## Rhizobium favelukesii metK S-adenosylmethionine synthetase

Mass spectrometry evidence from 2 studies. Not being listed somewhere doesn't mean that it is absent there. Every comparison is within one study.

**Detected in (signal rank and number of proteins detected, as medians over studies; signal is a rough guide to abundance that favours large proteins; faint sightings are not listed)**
cultured cells: no. 140 of 3300 (1 study)

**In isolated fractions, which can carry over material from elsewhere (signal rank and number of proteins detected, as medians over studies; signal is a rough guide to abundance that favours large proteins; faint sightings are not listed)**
cultured cells, membranes: no. 19 of 2800 (1 study)
cultured cells, cytosol: no. 39 of 1800 (1 study)
cultured cells, culture medium: no. 220 of 1000 (1 study)